**Homo sapiens Protein Z-dependent protease inhibitor (SERPINA10)**

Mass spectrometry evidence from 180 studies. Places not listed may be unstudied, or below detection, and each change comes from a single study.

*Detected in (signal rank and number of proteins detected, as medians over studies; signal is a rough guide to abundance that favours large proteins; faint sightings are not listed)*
• dentin	#41 of 120 (1 study)
• pancreatic β-like cell spheroids	#240 of 2400 (1 study)
• surgical drain fluid	#210 of 1700 (1 study)
• carotid atherosclerotic plaque	#340 of 4400 (1 study)
• exhaled breath condensate	#110 of 270 (1 study)
• drain fluid	#290 of 1500 (1 study)
• follicular fluid	#270 of 980 (1 study)
• blood serum	#170 of 400 (23 studies, middle half 160 to 210)
• blood plasma	#190 of 370 (49 studies, middle half 160 to 210)
• aortic valve	#640 of 3800 (1 study)
• blood plasma (Homo sapiens with Severe acute respiratory syndrome coronavirus 2)	#180 of 290 (1 study)
• synovial fluid	#210 of 400 (2 studies, 150 to 270)
• exhaled breath condensate (Homo sapiens with Mycobacterium tuberculosis)	#170 of 240 (1 study)
• intervertebral disc	#410 of 1400 (1 study)
• vertebral bone	#210 of 360 (1 study)
• sonicate fluid	#740 of 2700 (1 study)
• carotid artery	#670 of 2200 (1 study)
• mural thrombus	#600 of 1700 (1 study)
• bile	#770 of 2000 (2 studies, 490 to 1000)
• aqueous humor	#700 of 1500 (2 studies, 690 to 710)
• wound fluid	#500 of 750 (1 study)
• meninges	#1000 of 3100 (1 study)
• mitral valve	#1000 of 3000 (1 study)
• WI-38 cells	#980 of 2500 (1 study)
• amniotic fluid	#820 of 1700 (2 studies)
• cerebrospinal fluid	#650 of 1000 (6 studies, 390 to 900)
• femoral artery	#1300 of 3600 (1 study)
• skull	#1400 of 4200 (2 studies, 1000 to 1800)
• 3D bone model	#1300 of 3300 (1 study)
• metastatic pancreatic ductal adenocarcinoma tumor	#2000 of 7000 (1 study)
• gingival crevicular fluid (Homo sapiens with microbial community)	#1300 of 2500 (1 study)
• ovary	#1300 of 2300 (1 study)
• bronchoalveolar lavage fluid	#1300 of 2000 (1 study)
• infrarenal aorta	#1400 of 2300 (1 study)
• breast	#2600 of 7300 (1 study)
• hepatocyte spheroids	#2100 of 3700 (1 study)
• skull bone marrow	#2300 of 4300 (1 study)
• pleura	#2600 of 5500 (1 study)
• liver spheroids	#2800 of 5900 (1 study)
• myocardium	#2900 of 6000 (1 study)
• dermal fibroblasts	#3000 of 5700 (1 study)
• liver metastasis	#3600 of 7000 (1 study)
• liver	#3200 of 5600 (5 studies, 2800 to 4500)
• hepatocytes	#3200 of 5100 (1 study)
• naive T cells	#3500 of 5400 (1 study)
• vertebra	#3600 of 5700 (1 study)
• memory T cells	#3600 of 5500 (1 study)
• thoracic aorta	#4200 of 6800 (1 study)
• adrenal gland	#4100 of 6300 (1 study)
• pancreatic islets	#4500 of 6900 (1 study)
• lung	#5600 of 9800 (2 studies, 5100 to 6100)
• colorectal tumor	#6200 of 10000 (1 study)

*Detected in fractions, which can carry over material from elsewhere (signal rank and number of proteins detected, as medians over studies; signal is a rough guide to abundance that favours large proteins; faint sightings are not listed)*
• blood serum, depleted of abundant proteins	#110 of 660 (8 studies, middle half 100 to 140)
• blood plasma, depleted of abundant proteins	#130 of 710 (24 studies, middle half 110 to 160)
• blood plasma, depleted of abundant proteins (Homo sapiens with Salmonella enterica)	#98 of 350 (1 study)
• blood plasma, extracellular vesicles	#230 of 1400 (4 studies, 81 to 410)

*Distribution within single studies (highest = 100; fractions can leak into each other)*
• HCC2157 cells 100, HCC1599 cells 21, MDA-MB-231 cells 18, BT-549 cells 18, down to HCC1937 cells 9
• skull 100, vertebra 30, pelvis 27

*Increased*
• aortic valve tissue from human patients; severe calcific aortic stenosis vs non-stenotic controls: 5.7× (n=9)
• low molecular weight protein fraction of human serum; gastric carcinoma after surgery vs healthy controls: 3.1× (n=13)
• low molecular weight protein fraction of human serum; after surgery vs before surgery in gastric carcinoma patients: 1.6× (n=13)
• serum of patients undergoing elective major surgery; first postoperative day vs before surgery: 1.8× (n=20)
• serum from human adults; ventilator-associated pneumonia vs healthy controls: 1.6× (n=4)
• extracellular vesicles from conditioned medium of human bone marrow mesenchymal stromal cells vs extracellular vesicles prepared from unconditioned platelet lysate-supplemented culture medium; active MSC-EV preparations vs platelet lysate EV control: 1.5× (n=3)
• cerebrospinal fluid from human patients; subarachnoid hemorrhage vs control: 3.2× (n=4)
• human Huh7 hepatoma cells; 10 mM FAC with copper vs untreated: 1.6× (n=4)
• infrarenal abdominal aorta tissue from human adults; aneurysm tissue without thrombus vs control aorta: 1.8× (n=5)
• liver tissue from patients with hepatocellular carcinoma; hepatocellular carcinoma tumor vs adjacent non-tumor tissue: 1.7× (n=124)
• human MCF7 breast cancer cells; long-term estrogen-deprived (LTED) cells in their own estrogen-free medium vs parental cells in normal medium: 3.4× (n=3)
• full-thickness skin biopsies from leg wounds of healthy older adults; 2 days after wounding vs 1 day after wounding: 1.6× (n=14)
• full-thickness skin biopsies from leg wounds of healthy older adults; 7 days after wounding vs 1 day after wounding: 1.5× (n=14)
• human SW1222 colorectal cancer cells; acidic pH 6.4 vs pH 7.4, both in hypoxia: 3.8× (n=3)
• tissue-engineered human veins; reconditioning with whole blood vs decellularized: 3.9× (n=15)

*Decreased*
• adrenal gland tissue from children; adrenocortical tumour vs normal adrenal tissue: 1.9× (n=32)
• blood plasma of children; MIS-C fully recovered vs MIS-C acute stage: 1.8× (n=8)
• blood plasma fractions of elderly patients after depletion of abundant proteins; activated platelet-rich plasma vs platelet-poor plasma: 1.6× (n=32)
• serum from human adults depleted of abundant proteins; 4 months after COVID-19 vs acute phase: 1.5× (n=16)
• serum from mothers in a mother-infant cohort; 3 months postpartum vs third trimester of pregnancy: 1.7× (n=22)
• concentrated conditioned medium of human bone marrow-derived multipotent stromal cells cultured in serum-free medium; CHIR99021 vs untreated: 1.9× (n=4)
• surgically resected breast tissue from patients with triple-negative breast cancer; triple-negative breast tumor vs matched adjacent non-tumor tissue: 2.8× (n=9)
• culture medium of differentiated human HepaRG cells; 10 µM tebufenpyrad vs DMSO solvent control, 24 h: 2.9× (n=3)
• 3D spheroids of primary human hepatocytes; serum-free substitute vs fetal bovine serum at seeding, 2 weeks culture: 19× (n=4)
• 3D spheroids of primary human hepatocytes; serum-free substitute vs fetal bovine serum at seeding, 3 weeks culture: 25× (n=4)
• proliferative early-passage human IMR90 lung fibroblasts; Inflachromene (5 days) vs untreated: 5.9× (n=3)
• serum-free culture medium of human MDA-MB-231 breast cancer cells; palbociclib (7 days) vs DMSO: 1.8× (n=3)

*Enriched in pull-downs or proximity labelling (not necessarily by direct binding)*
• streptavidin-bead pull-downs from pooled human blood plasma; OxPAPC liposome pull-down vs PAPC liposome pull-down, CHAPS eluate: 2.3× (n=3)
• streptavidin-bead pull-downs from pooled human blood plasma; OxPAPC liposome pull-down vs PAPC liposome pull-down, SDS eluate: 2.8× (n=3)

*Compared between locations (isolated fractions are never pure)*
• guanidine-HCl extracts of thoracic aortic aneurysm tissue from patients; heparin cation exchange peak vs protein extract: 24× higher (n=4)
• archival FFPE triple-negative breast cancer tissue, laser-microdissected cellular neighborhoods; immune-enriched vs tumor-enriched cellular neighborhood: 5× higher (n=4)
• Homo sapiens cerebrospinal fluid; extracellular vesicles vs input CSF: 3.9× higher (n=2, technical repeats)
• Homo sapiens; cultured fibroblasts vs cultured keratinocytes: 7.6× higher (n=5)
• Homo sapiens; skull vs pelvis: 2.9× higher (n=15)
• Homo sapiens; skull vs vertebra: 3× higher (n=15)
• Homo sapiens; synovial fluid vs blood plasma: 2.2× lower (n=9)